== Chromatin-associated proteome of wild-type mouse embryonic stem cells (rows 1–438 of 3507) ==

Wild-type mouse embryonic stem cells were cross-linked on the plate. Their chromatin was purified by chromatin enrichment for proteomics (ChEP), which involves repeated detergent and urea washes of the insoluble nuclear pellet. It then was decrosslinked and digested for label-free mass spectrometry. The preparation captures proteins bound to DNA and the nuclear matrix, including Polycomb complexes.

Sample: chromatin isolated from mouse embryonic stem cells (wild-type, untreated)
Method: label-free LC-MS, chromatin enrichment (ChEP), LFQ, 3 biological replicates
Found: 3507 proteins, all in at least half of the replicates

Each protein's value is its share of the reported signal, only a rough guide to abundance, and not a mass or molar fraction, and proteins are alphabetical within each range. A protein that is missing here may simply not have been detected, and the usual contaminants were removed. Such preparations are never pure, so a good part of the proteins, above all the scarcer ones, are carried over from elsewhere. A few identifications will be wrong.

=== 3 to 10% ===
H4c1 (Histone H4) [P62806].

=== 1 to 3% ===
H2ac20/Hist2h2aa1 (Histone H2A type 2-C) [Q64523]; Ncl (Nucleolin) [P09405].

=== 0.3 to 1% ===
Chd4 (Chromodomain-helicase-DNA-binding protein 4) [Q6PDQ2]; Ddx21 (Nucleolar RNA helicase 2) [Q9JIK5]; Ddx5 (Probable ATP-dependent RNA helicase DDX5) [Q61656]; Dhx9 (ATP-dependent RNA helicase A) [O70133]; Eef1a1 (Elongation factor 1-alpha 1) [P10126]; Eif4a3 (Eukaryotic initiation factor 4A-III) [Q91VC3]; Eno1 (Alpha-enolase) [P17182]; H1-2 (Histone H1.2) [P15864]; H1-5 (Histone H1.5) [P43276]; H2az2/H2az1 (Histone H2A.V) [Q3THW5]; Hmgb2 (High mobility group protein B2) [P30681]; Hnrnpa2b1 (Heterogeneous nuclear ribonucleoproteins A2/B1) [O88569]; Hnrnpa3 (Heterogeneous nuclear ribonucleoprotein A3) [Q8BG05]; Hnrnpc (Heterogeneous nuclear ribonucleoproteins C1/C2) [Q9Z204]; Hnrnpf (Heterogeneous nuclear ribonucleoprotein F) [Q9Z2X1]; Hnrnpk (Heterogeneous nuclear ribonucleoprotein K) [P61979]; Hnrnpl (Heterogeneous nuclear ribonucleoprotein L) [G5E924]; Hnrnpm (Heterogeneous nuclear ribonucleoprotein M) [Q9D0E1]; Hnrnpu (Heterogeneous nuclear ribonucleoprotein U) [Q8VEK3].
Hsp90aa1 (Heat shock protein HSP 90-alpha) [P07901]; Hsp90ab1 (Heat shock protein HSP 90-beta) [P11499]; Hspa8 (Heat shock cognate 71 kDa protein) [P63017]; Lmnb1 (Lamin-B1) [P14733]; Matr3 (Matrin-3) [Q8K310]; Mcm3 (DNA replication licensing factor MCM3) [P25206]; Mcm5 (DNA replication licensing factor MCM5) [P49718]; Mcm6 (DNA replication licensing factor MCM6) [P97311]; Mdn1 (Midasin) [A2ANY6]; Msh6 (DNA mismatch repair protein Msh6) [P54276]; Mybbp1a (Myb-binding protein 1A) [Q7TPV4]; Nono (Non-POU domain-containing octamer-binding protein) [Q99K48]; Npm1 (Nucleophosmin) [Q61937]; Numa1 (Nuclear mitotic apparatus protein 1) [E9Q7G0]; Parp1 (Poly [ADP-ribose] polymerase) [Q921K2]; Pdcd11 (Protein RRP5 homolog) [Q6NS46]; Ppia (Peptidyl-prolyl cis-trans isomerase A) [P17742]; Prpf8 (Pre-mRNA-processing-splicing factor 8) [Q99PV0]; Ptbp1 (Polypyrimidine tract-binding protein 1) [P17225].
Ranbp2 (E3 SUMO-protein ligase RanBP2) [Q9ERU9]; Rcc2 (Protein RCC2) [Q8BK67]; Sf3b1 (Splicing factor 3B subunit 1) [Q99NB9]; Sfpq (Splicing factor, proline- and glutamine-rich) [Q8VIJ6]; Snrnp200 (U5 small nuclear ribonucleoprotein 200 kDa helicase) [Q6P4T2]; Srrm2 (Serine/arginine repetitive matrix protein 2) [Q8BTI8]; Supt16h (FACT complex subunit SPT16) [Q920B9]; Top2a (DNA topoisomerase 2-alpha) [Q01320]; Tpr (Nucleoprotein TPR) [Q7M739]; Trim28 (Transcription intermediary factor 1-beta) [Q62318]; Vim (Vimentin) [P20152].

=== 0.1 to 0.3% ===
Ahctf1 (Protein ELYS) [Q8CJF7]; Ahcy (Adenosylhomocysteinase) [P50247]; Akr1b1 (Aldo-keto reductase family 1 member B1) [P45376]; Anln (Anillin) [Q8K298]; Anp32a (Acidic leucine-rich nuclear phosphoprotein 32 family member A) [O35381]; Apex1 (DNA repair nuclease/redox regulator APEX1) [P28352]; Arid1a (AT-rich interactive domain-containing protein 1A) [A2BH40]; Baz1b (Tyrosine-protein kinase BAZ1B) [Q9Z277]; Bclaf1 (Bcl-2-associated transcription factor 1) [Q8K019]; Cand1 (Cullin-associated NEDD8-dissociated protein 1) [Q6ZQ38]; Cct3 (T-complex protein 1 subunit gamma) [P80318]; Cdc5l (Cell division cycle 5-like protein) [Q6A068]; Cltc (Clathrin heavy chain 1) [Q68FD5]; Cse1l (Exportin-2) [Q9ERK4]; Cul4b (Cullin-4B) [A2A432]; Ddb1 (DNA damage-binding protein 1) [Q3U1J4]; Ddx17 (Probable ATP-dependent RNA helicase DDX17) [Q501J6]; Ddx18 (ATP-dependent RNA helicase DDX18) [Q8K363]; Ddx27 (Probable ATP-dependent RNA helicase DDX27) [Q921N6]; Ddx39b (Spliceosome RNA helicase Ddx39b) [Q9Z1N5]; Ddx46 (Probable ATP-dependent RNA helicase DDX46) [Q569Z5].
Dhx15 (ATP-dependent RNA helicase DHX15) [O35286]; Dis3 (Exosome complex exonuclease RRP44) [Q9CSH3]; Dkc1 (H/ACA ribonucleoprotein complex subunit DKC1) [Q9ESX5]; Dnmt1 (DNA (cytosine-5)-methyltransferase 1) [P13864]; E9Q4S2; Eef2 (Elongation factor 2) [P58252]; Eftud2 (116 kDa U5 small nuclear ribonucleoprotein component) [O08810]; Eif4a1 (Eukaryotic initiation factor 4A-I) [P60843]; Elavl1 (ELAV-like protein 1) [P70372]; Fbl (rRNA 2'-O-methyltransferase fibrillarin) [P35550]; Flna (Filamin-A) [Q8BTM8]; Flnb (Filamin-B) [Q80X90]; Fubp1 (Far upstream element-binding protein 1) [Q3TUE1]; Fus (RNA-binding protein FUS) [P56959]; Gmps (GMP synthase [glutamine-hydrolyzing]) [Q3THK7]; Gnl3 (Guanine nucleotide-binding protein-like 3) [Q8CI11]; Gtpbp4 (GTP-binding protein 4) [Q99ME9]; H1-1 (Histone H1.1) [P43275]; Hcfc1 (Host cell factor 1) [Q61191]; Hdac1 (Histone deacetylase 1) [O09106]; Hdgf (Hepatoma-derived growth factor) [P51859].
Heatr1 (HEAT repeat-containing protein 1) [G3X9B1]; Hells (Lymphocyte-specific helicase) [Q60848]; Hmgb1 (High mobility group protein B1) [P63158]; Hnrnpa0 (Heterogeneous nuclear ribonucleoprotein A0) [Q9CX86]; Hnrnpab (Heterogeneous nuclear ribonucleoprotein A/B) [Q99020]; Hnrnpd (Heterogeneous nuclear ribonucleoprotein D0) [Q60668]; Hnrnph1 (Heterogeneous nuclear ribonucleoprotein H) [O35737]; Hnrnpul2 (Heterogeneous nuclear ribonucleoprotein U-like protein 2) [Q00PI9]; Hspa4 (Heat shock 70 kDa protein 4) [Q61316]; Ilf3 (Interleukin enhancer-binding factor 3) [Q9Z1X4]; Ipo5 (Importin-5) [Q8BKC5]; Khsrp (Far upstream element-binding protein 2) [Q3U0V1]; Kpna2 (Importin subunit alpha-1) [P52293]; Kpnb1 (Importin subunit beta-1) [P70168]; L1td1 (LINE-1 type transposase domain-containing protein 1) [Q587J6]; Lbr (Delta(14)-sterol reductase LBR) [Q3U9G9]; Lig1 (DNA ligase) [Q3U4X8]; Lmna (Prelamin-A/C) [P48678]; Lmnb2 (Lamin-B2) [P21619]; Luc7l (Putative RNA-binding protein Luc7-like 1) [Q9CYI4]; Mcm2 (DNA replication licensing factor MCM2) [P97310].
Mcm4 (DNA replication licensing factor MCM4) [P49717]; Mcm7 (DNA replication licensing factor MCM7) [Q61881]; Mki67 (Proliferation marker protein Ki-67) [E9PVX6]; Msh2 (DNA mismatch repair protein Msh2) [P43247]; Mtrex (Exosome RNA helicase MTR4) [Q9CZU3]; Myh9 (Myosin-9) [Q8VDD5]; Nasp (Nuclear autoantigenic sperm protein) [Q99MD9]; Nat10 (RNA cytidine acetyltransferase) [Q8K224]; Nolc1 (Nucleolar and coiled-body phosphoprotein 1) [E9Q5C9]; Nop2 (28S rRNA (cytosine-C(5))-methyltransferase) [Q922K7]; Nop56 (Nucleolar protein 56) [Q9D6Z1]; Nop58 (Nucleolar protein 58) [Q6DFW4]; Nsun2 (RNA cytosine C(5)-methyltransferase NSUN2) [Q1HFZ0]; Nup153 (Nuclear pore complex protein Nup153) [E9Q3G8]; Nup155 (Nuclear pore complex protein Nup155) [Q99P88]; Nup205 (MKIAA0225 protein) [Q6ZQG1]; Nup93 (Nuclear pore complex protein Nup93) [Q8BJ71]; Ogt (UDP-N-acetylglucosamine--peptide N-acetylglucosaminyltransferase 110 kDa subunit) [Q8CGY8]; Pcbp1 (Poly(rC)-binding protein 1) [P60335]; Pcbp2 (Poly(rC)-binding protein 2) [Q61990]; Pcna (Proliferating cell nuclear antigen) [P17918].
Pds5a (Sister chromatid cohesion protein PDS5 homolog A) [Q6A026]; Pes1 (Pescadillo homolog) [Q9EQ61]; Pgk1 (Phosphoglycerate kinase 1) [P09411]; Pkm (Pyruvate kinase PKM) [P52480]; Plec (Plectin) [Q9QXS1]; Polr2a (DNA-directed RNA polymerase II subunit RPB1) [P08775]; Ppp1ca (Serine/threonine-protein phosphatase PP1-alpha catalytic subunit) [P62137]; Prdx1 (Peroxiredoxin-1) [P35700]; Prpf19 (Pre-mRNA-processing factor 19) [Q99KP6]; Psip1 (PC4 and SFRS1-interacting protein) [Q99JF8]; Pum3 (Pumilio homolog 3) [Q8BKS9]; Raly (RNA-binding protein Raly) [Q64012]; Ran (GTP-binding nuclear protein Ran) [P62827]; Rbbp4 (Histone-binding protein RBBP4) [Q60972]; Rbm14 (RNA-binding protein 14) [Q8C2Q3]; Rbm39 (RNA-binding protein 39) [Q8VH51]; Rbmxl1 (RNA binding motif protein, X-linked-like-1) [Q91VM5]; Rif1 (Telomere-associated protein RIF1) [Q6PR54]; Rpl7a (Large ribosomal subunit protein eL8) [P12970]; Rps27a (Ubiquitin-ribosomal protein eS31 fusion protein) [P62983]; Rrp12 (RRP12-like protein) [Q6P5B0].
Rrp1b (Ribosomal RNA processing protein 1 homolog B) [Q91YK2]; Rsl1d1 (Ribosomal L1 domain-containing protein 1) [Q8BVY0]; Ruvbl1 (RuvB-like 1) [P60122]; Ruvbl2 (RuvB-like 2) [Q9WTM5]; Sall4 (Sal-like protein 4) [Q8BX22]; Sarnp (SAP domain-containing ribonucleoprotein) [Q9D1J3]; Set (Protein SET) [Q9EQU5]; Sf3a1 (Splicing factor 3A subunit 1) [Q8K4Z5]; Sf3b2 (Splicing factor 3B subunit 2) [Q3UJB0]; Sf3b3 (Splicing factor 3B subunit 3) [Q921M3]; Sin3a (Paired amphipathic helix protein Sin3a) [Q60520]; Smarca4 (SWI/SNF-related matrix-associated actin-dependent regulator of chromatin subfamily A member 4) [Q3TKT4]; Smarca5 (SWI/SNF-related matrix-associated actin-dependent regulator of chromatin subfamily A member 5) [Q91ZW3]; Smarcc1 (SWI/SNF complex subunit SMARCC1) [P97496]; Smc1a (Structural maintenance of chromosomes protein 1A) [Q9CU62]; Smc3 (Structural maintenance of chromosomes protein 3) [Q9CW03]; Smu1 (WD40 repeat-containing protein SMU1) [Q3UKJ7]; Snrnp70 (U1 small nuclear ribonucleoprotein 70 kDa) [Q62376]; Son (Son DNA binding protein) [H9KV00]; Srrt (Serrate RNA effector molecule homolog) [Q99MR6]; Srsf1 (Serine/arginine-rich splicing factor 1) [Q6PDM2].
Srsf2 (Serine/arginine-rich splicing factor 2) [Q62093]; Srsf3 (Serine/arginine-rich splicing factor 3) [P84104]; Srsf6 (Serine/arginine-rich splicing factor 6) [Q3TWW8]; Srsf7 (Serine/arginine-rich splicing factor 7) [Q8BL97]; Ssb (Lupus La protein homolog) [P32067]; Ssrp1 (FACT complex subunit SSRP1) [Q08943]; Supt5h (Transcription elongation factor SPT5) [O55201]; Supt6h (Transcription elongation factor SPT6) [Q62383]; Tcerg1 (Transcription elongation regulator 1) [Q8CGF7]; Tcof1 (Treacle protein) [O08784]; Tcp1 (T-complex protein 1 subunit alpha) [P11983]; Thrap3 (Thyroid hormone receptor-associated protein 3) [Q569Z6]; Tkt (Transketolase) [P40142]; Tmpo (Lamina-associated polypeptide 2, isoforms alpha/zeta) [Q61033]; Top1 (DNA topoisomerase 1) [Q04750]; Tra2b (Transformer-2 protein homolog beta) [P62996]; Trip12 (E3 ubiquitin-protein ligase TRIP12) [G5E870]; Tubb4b/Tubb4a (Tubulin beta-4B chain) [P68372]; U2af1 (Splicing factor U2AF 35 kDa subunit) [Q9D883]; U2af2 (Splicing factor U2AF 65 kDa subunit) [P26369]; U2surp (U2 snRNP-associated SURP motif-containing protein) [Q6NV83].
Uba1 (Ubiquitin-like modifier-activating enzyme 1) [Q02053]; Ubtf (Nucleolar transcription factor 1) [P25976]; Uhrf1 (E3 ubiquitin-protein ligase UHRF1) [Q8VDF2]; Utp14a (U3 small nucleolar RNA-associated protein 14 homolog A) [Q640M1]; Utp20 (Small subunit processome component 20 homolog) [Q5XG71]; Vcp (Transitional endoplasmic reticulum ATPase) [Q01853]; Wdr36 (WD repeat domain 36) [Q3TAQ9]; Wdr43 (WD repeat-containing protein 43) [Q6ZQL4]; Xpo1 (Exportin-1) [Q6P5F9]; Ywhae (14-3-3 protein epsilon) [P62259].

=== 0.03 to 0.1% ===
Acly (ATP-citrate synthase) [Q91V92]; Actl6a (Actin-like protein 6A) [Q9Z2N8]; Actn4 (Alpha-actinin-4) [P57780]; Adnp (Activity-dependent neuroprotector homeobox protein) [Q9Z103]; Akap8 (A-kinase anchor protein 8) [Q9DBR0]; Aldoa (Fructose-bisphosphate aldolase A) [P05064]; Alyref (THO complex subunit 4) [O08583]; Anp32b (Acidic leucine-rich nuclear phosphoprotein 32 family member B) [Q9EST5]; Anp32e (Acidic leucine-rich nuclear phosphoprotein 32 family member E) [P97822].
Api5 (Apoptosis inhibitor 5) [O35841]; Aqr (RNA helicase aquarius) [Q8CFQ3]; Asns (Asparagine synthetase [glutamine-hydrolyzing]) [Q61024]; Atrx (Transcriptional regulator ATRX) [Q61687]; Baz2a (Bromodomain adjacent to zinc finger domain protein 2A) [F8VPM0]; Bms1 (BMS1 homolog, ribosome assembly protein (Yeast)) [Q6PGF5]; Bop1 (Ribosome biogenesis protein BOP1) [P97452]; Brd2 (Bromodomain-containing protein 2) [Q7JJ13]; Brd4 (Bromodomain-containing protein 4) [Q9ESU6].
Brix1 (Ribosome biogenesis protein BRX1 homolog) [Q9DCA5]; Bub3 (Mitotic checkpoint protein BUB3) [Q9WVA3]; Cacybp (Calcyclin-binding protein) [Q9CXW3]; Cbx3 (Chromobox protein homolog 3) [P23198]; Cbx5 (Chromobox protein homolog 5) [Q61686]; Ccar1 (Cell division cycle and apoptosis regulator protein 1) [Q8CH18]; Ccar2 (Cell cycle and apoptosis regulator protein 2) [Q8VDP4]; Cct2 (T-complex protein 1 subunit beta) [P80314]; Cct4 (T-complex protein 1 subunit delta) [P80315].
Cct5 (T-complex protein 1 subunit epsilon) [P80316]; Cct6a (T-complex protein 1 subunit zeta) [P80317]; Cct7 (T-complex protein 1 subunit eta) [P80313]; Cct8 (T-complex protein 1 subunit theta) [P42932]; Cdc73 (Parafibromin) [Q8JZM7]; Cdk11b (Cyclin-dependent kinase 11B) [P24788]; Cebpz (CCAAT/enhancer-binding protein zeta) [P53569]; Cfdp1 (Craniofacial development protein 1) [O88271]; Cfl1 (Cofilin-1) [P18760].
Cherp (Calcium homeostasis endoplasmic reticulum protein) [Q8CGZ0]; Cpsf2 (Cleavage and polyadenylation specificity factor subunit 2) [O35218]; Cpsf6 (Cleavage and polyadenylation specificity factor subunit 6) [Q6NVF9]; Csnk2a1 (Casein kinase II subunit alpha) [Q60737]; Ctcf (Transcriptional repressor CTCF) [Q61164]; Ctnna1 (Catenin alpha-1) [P26231]; Ctr9 (RNA polymerase-associated protein CTR9 homolog) [Q62018]; Ddx1 (ATP-dependent RNA helicase DDX1) [Q91VR5]; Ddx10 (Probable ATP-dependent RNA helicase DDX10) [Q80Y44].
Ddx23 (Probable ATP-dependent RNA helicase DDX23) [D3Z0M9]; Ddx24 (ATP-dependent RNA helicase DDX24) [Q9ESV0]; Ddx3x (ATP-dependent RNA helicase DDX3X) [Q62167]; Ddx42 (ATP-dependent RNA helicase DDX42) [Q810A7]; Ddx47 (Probable ATP-dependent RNA helicase DDX47) [Q9CWX9]; Ddx54 (ATP-dependent RNA helicase DDX54) [Q8K4L0]; Ddx56 (Probable ATP-dependent RNA helicase DDX56) [Q9D0R4]; Dek (Protein DEK) [Q7TNV0]; Dhx8 (ATP-dependent RNA helicase DHX8) [A2A4P0].
Dido1 (Death-inducer obliterator 1) [Q8C9B9]; Dnttip2 (Deoxynucleotidyltransferase terminal-interacting protein 2) [Q8R2M2]; Dync1h1 (Cytoplasmic dynein 1 heavy chain 1) [Q9JHU4]; Ebna1bp2 (Probable rRNA-processing protein EBP2) [Q9D903]; Eed (Polycomb protein EED) [Q921E6]; Eif5a/Eif5a2 (Eukaryotic translation initiation factor 5A-1) [P63242]; Esf1 (ESF1 homolog) [Q3V1V3]; Esrrb (Steroid hormone receptor ERR2) [Q61539]; Exosc10 (Exosome complex component 10) [P56960].
Fanci (Fanconi anemia group I protein homolog) [Q8K368]; Fasn (Fatty acid synthase) [P19096]; Fen1 (Flap endonuclease 1) [P39749]; Fkbp4 (Peptidyl-prolyl cis-trans isomerase FKBP4) [P30416]; Fkbp5 (Peptidyl-prolyl cis-trans isomerase FKBP5) [Q64378]; Ftsj3 (pre-rRNA 2'-O-ribose RNA methyltransferase FTSJ3) [Q9DBE9]; Fubp3 (Far upstream element (FUSE) binding protein 3) [A2AJ72]; Gart (Trifunctional purine biosynthetic protein adenosine-3) [Q64737]; Gatad2a (Transcriptional repressor p66 alpha) [Q8CHY6].
Gatad2b (Transcriptional repressor p66-beta) [Q8VHR5]; Gdi2 (Rab GDP dissociation inhibitor beta) [Q61598]; H1-4 (Histone H1.4) [P43274]; Hat1 (Histone acetyltransferase type B catalytic subunit) [Q8BY71]; Heatr3 (HEAT repeat-containing protein 3) [Q8BQM4]; Hnrnpll (Heterogeneous nuclear ribonucleoprotein L-like) [Q921F4]; Hnrnpr (Heterogeneous nuclear ribonucleoprotein Q) [Q8VHM5]; Hspb1 (Heat shock protein beta-1) [P14602]; Hsph1 (Heat shock protein 105 kDa) [Q61699].
Igf2bp1 (Insulin-like growth factor 2 mRNA-binding protein 1) [O88477]; Ik (Protein Red) [Q9Z1M8]; Ilf2 (Interleukin enhancer-binding factor 2) [Q9CXY6]; Ipo7 (Importin-7) [Q9EPL8]; Irf2bpl (Probable E3 ubiquitin-protein ligase IRF2BPL) [Q8K3X4]; Jade1 (Protein Jade-1) [Q6ZPI0]; Jarid2 (Protein Jumonji) [Q62315]; Kdm1a (Lysine-specific histone demethylase 1A) [Q6ZQ88]; Kdm5b (Lysine-specific demethylase 5B) [Q80Y84].
Kif20a (Kinesin-like protein KIF20A) [P97329]; Kif20b (Kinesin-like protein KIF20B) [Q80WE4]; Kif22 (Kinesin-like protein KIF22) [Q3V300]; Kif4 (Chromosome-associated kinesin KIF4) [P33174]; Kifc5b (Kinesin-like protein) [E9PUA5]; Krr1 (KRR1 small subunit processome component homolog) [Q8BGA5]; Las1l (Ribosomal biogenesis protein LAS1L) [A2BE28]; Luc7l3 (Luc7-like protein 3) [Q5SUF2]; Lyar (Cell growth-regulating nucleolar protein) [Q08288].
Mad1l1 (Mitotic spindle assembly checkpoint protein MAD1) [Q9WTX8]; Mdc1 (Mediator of DNA damage checkpoint protein 1) [Q5PSV9]; Morc3 (MORC family CW-type zinc finger protein 3) [F7BJB9]; Mphosph10 (U3 small nucleolar ribonucleoprotein protein MPP10) [Q810V0]; Mta1 (Metastasis-associated protein MTA1) [Q8K4B0]; Mta2 (Metastasis-associated protein MTA2) [Q9R190]; Mthfd1 (C-1-tetrahydrofolate synthase, cytoplasmic) [Q922D8]; Myef2 (Myelin expression factor 2) [Q8C854]; Nacc1 (Nucleus accumbens-associated protein 1) [Q7TSZ8].
Ncapd2 (Condensin complex subunit 1) [Q8K2Z4]; Nifk (MKI67 FHA domain-interacting nucleolar phosphoprotein) [Q91VE6]; Nme2 (Nucleoside diphosphate kinase B) [Q01768]; Noc2l (Nucleolar complex protein 2 homolog) [Q9WV70]; Nol10 (Nucleolar protein 10) [Q5RJG1]; Nol6 (Nucleolar protein 6) [Q8R5K4]; Nol8 (Nucleolar protein 8) [Q3UHX0]; Nop14 (Nucleolar protein 14) [Q8R3N1]; Nploc4 (Nuclear protein localization protein 4 homolog) [P60670].
Npm3 (Nucleoplasmin-3) [Q9CPP0]; Nsd1 (Histone-lysine N-methyltransferase, H3 lysine-36 specific) [O88491]; Nup107 (Nuclear pore complex protein Nup107) [Q8BH74]; Nup133 (Nuclear pore complex protein Nup133) [Q8R0G9]; Nup160 (Nuclear pore complex protein Nup160) [Q9Z0W3]; Nup188 (Nucleoporin NUP188) [Q6ZQH8]; Nup214 (Nuclear pore complex protein Nup214) [Q80U93]; Nup50 (Nuclear pore complex protein Nup50) [Q9JIH2]; Nvl (Nuclear valosin-containing protein-like) [Q9DBY8].
Nxf1 (Nuclear RNA export factor 1) [Q99JX7]; Orc1 (Origin recognition complex subunit 1) [Q9Z1N2]; Pak1ip1 (p21-activated protein kinase-interacting protein 1) [Q9DCE5]; Pds5b (Sister chromatid cohesion protein PDS5 homolog B) [Q4VA53]; Pebp1 (Phosphatidylethanolamine-binding protein 1) [P70296]; Pelp1 (Proline-, glutamic acid- and leucine-rich protein 1) [Q9DBD5]; Pfn1 (Profilin-1) [P62962]; Plaa (Phospholipase A-2-activating protein) [P27612]; Plrg1 (Pleiotropic regulator 1) [Q922V4].
Pml (Protein PML) [Q60953]; Pnn (Pinin) [O35691]; Pola1 (DNA polymerase alpha catalytic subunit) [P33609]; Pold1 (DNA polymerase delta catalytic subunit) [P52431]; Poldip3 (Polymerase delta-interacting protein 3) [Q8BG81]; Polr1a (DNA-directed RNA polymerase I subunit RPA1) [O35134]; Polr2b (DNA-directed RNA polymerase II subunit RPB2) [Q8CFI7]; Ppm1g (Protein phosphatase 1G) [Q61074]; Ppwd1 (Peptidylprolyl isomerase domain and WD repeat-containing protein 1) [Q8CEC6].
Prpf3 (U4/U6 small nuclear ribonucleoprotein Prp3) [Q922U1]; Prpf4 (U4/U6 small nuclear ribonucleoprotein Prp4) [Q9DAW6]; Prpf40a (Pre-mRNA-processing factor 40 homolog A) [Q9R1C7]; Prpf6 (Pre-mRNA-processing factor 6) [Q91YR7]; Pspc1 (Paraspeckle component 1) [Q8R326]; Puf60 (Poly(U)-binding-splicing factor PUF60) [Q3UEB3]; Pwp2 (Periodic tryptophan protein 2 homolog) [Q8BU03]; Rad50 (DNA repair protein RAD50) [P70388]; Rangap1 (Ran GTPase-activating protein 1) [P46061].
Raver1 (Ribonucleoprotein PTB-binding 1) [Q9CW46]; Rbm17 (Splicing factor 45) [Q8JZX4]; Rbm19 (Probable RNA-binding protein 19) [Q8R3C6]; Rbm25 (RNA-binding protein 25) [B2RY56]; Rbm28 (RNA-binding protein 28) [Q8CGC6]; Rbmxl2 [Q9DAE2]; Rbpj (Recombining binding protein suppressor of hairless) [P31266]; Rcc1 (Regulator of chromosome condensation) [Q8VE37]; Rfc3 (Replication factor C subunit 3) [Q8R323].
Rpa1 (Replication protein A 70 kDa DNA-binding subunit) [Q8VEE4]; Rpl27 (Large ribosomal subunit protein eL27) [P61358]; Rpl4 (Large ribosomal subunit protein uL4) [Q9D8E6]; Rpl5 (Large ribosomal subunit protein uL18) [P47962]; Rpl6 (Large ribosomal subunit protein eL6) [P47911]; Rps3a (Small ribosomal subunit protein eS1) [P97351]; Rrp9 (U3 small nucleolar RNA-interacting protein 2) [Q91WM3]; Rrs1 (Ribosome biogenesis regulatory protein homolog) [Q9CYH6]; Rtcb (RNA-splicing ligase RtcB homolog) [Q99LF4].
Sae1 (SUMO-activating enzyme subunit 1) [Q9R1T2]; Safb (Scaffold attachment factor B1) [D3YXK2]; Safb2 (Scaffold attachment factor B2) [Q80YR5]; Sall1 (Sal-like protein 1) [Q9ER74]; Sart1 (U4/U6.U5 tri-snRNP-associated protein 1) [Q9Z315]; Sart3 (Spliceosome associated factor 3, U4/U6 recycling protein) [Q9JLI8]; Smarcad1 (SWI/SNF-related matrix-associated actin-dependent regulator of chromatin subfamily A containing DEAD/H box 1) [Q04692]; Smarcd1 (SWI/SNF-related matrix-associated actin-dependent regulator of chromatin subfamily D member 1) [Q61466]; Smc2 (Structural maintenance of chromosomes protein 2) [Q8CG48].
Smc4 (Structural maintenance of chromosomes protein 4) [Q8CG47]; Smchd1 (Structural maintenance of chromosomes flexible hinge domain-containing protein 1) [Q6P5D8]; Snrnp40 (U5 small nuclear ribonucleoprotein 40 kDa protein) [Q6PE01]; Snrpa1 (U2 small nuclear ribonucleoprotein A') [P57784]; Snrpd2 (Small nuclear ribonucleoprotein Sm D2) [P62317]; Snu13 (NHP2-like protein 1) [Q9D0T1]; Snw1 (SNW domain-containing protein 1) [Q9CSN1]; Sptbn1 (Spectrin beta chain, non-erythrocytic 1) [Q62261]; Srrm1 (Serine/arginine repetitive matrix protein 1) [Q52KI8].
Stip1 (Stress-induced-phosphoprotein 1) [Q60864]; Sugt1 (Protein SGT1 homolog) [Q9CX34]; Sumo2 (Small ubiquitin-related modifier 2) [P61957]; Sympk (Symplekin) [Q80X82]; Tbl3 (Transducin beta-like protein 3) [Q8C4J7]; Tcea1 (Transcription elongation factor A protein 1) [P10711]; Tet1 (Methylcytosine dioxygenase TET1) [Q3URK3]; Tet2 (Methylcytosine dioxygenase TET2) [Q4JK59]; Tex10 (Testis-expressed protein 10) [Q3URQ0].
Timeless (Protein timeless homolog) [Q9R1X4]; Tln1 (Talin-1) [P26039]; Tnpo1 (Transportin-1) [Q8BFY9]; Tpx2 (Targeting protein for Xklp2) [A2APB8]; Trrap (Transformation/transcription domain-associated protein) [Q80YV3]; Tubb5 (Tubulin beta-5 chain) [P99024]; Uba2 (SUMO-activating enzyme subunit 2) [Q9Z1F9]; Ubr5 (E3 ubiquitin-protein ligase UBR5) [Q80TP3]; Upp1 (Uridine phosphorylase 1) [P52624].
Urb1 (Nucleolar pre-ribosomal-associated protein 1) [Q571H0]; Urb2 (URB2 ribosome biogenesis 2 homolog (S. cerevisiae)) [E9Q7L1]; Usp48 (Ubiquitin carboxyl-terminal hydrolase 48) [Q3V0C5]; Utf1 (Undifferentiated embryonic cell transcription factor 1) [Q6J1H4]; Utp15 (U3 small nucleolar RNA-associated protein 15 homolog) [Q8C7V3]; Utp18 (U3 small nucleolar RNA-associated protein 18 homolog) [Q5SSI6]; Utp4 (U3 small nucleolar RNA-associated protein 4 homolog) [Q8R2N2]; Wapl (Wings apart-like protein homolog) [Q65Z40]; Wbp11 (WW domain-binding protein 11) [Q923D5].
Wdhd1 (WD repeat and HMG-box DNA-binding protein 1) [P59328]; Wdr18 (WD repeat-containing protein 18) [Q4VBE8]; Wdr3 (WD repeat-containing protein 3) [Q8BHB4]; Wdr46 (WD repeat-containing protein 46) [Q9Z0H1]; Wdr5 (WD repeat-containing protein 5) [P61965]; Wdr75 (WD repeat-containing protein 75) [Q3U821]; Xab2 (Pre-mRNA-splicing factor SYF1) [Q9DCD2]; Xpo5 (Exportin-5) [Q924C1]; Xrn2 (5'-3' exoribonuclease 2) [Q9DBR1].
Zfp57 (Zinc finger protein 57) [Q8C6P8]; Zfr (Zinc finger RNA-binding protein) [O88532]; Znf462 (Zinc finger protein 462) [B1AWL2]; Znf638 (Zinc finger protein 638) [Q61464].

Core histones, linker histone H1 variants, lamin B1, nucleolar proteins (nucleolin, nucleophosmin, DDX21) and hnRNPs are among the most abundant proteins, as expected for a chromatin-enriched fraction. Replication licensing factors (MCM3, MCM5, MCM6) and topoisomerase 2-alpha also rank high, in keeping with rapidly cycling stem cells. Some abundant cytoplasmic proteins such as HSP90, enolase and elongation factor 1-alpha are still present, so the fraction is enriched rather than pure.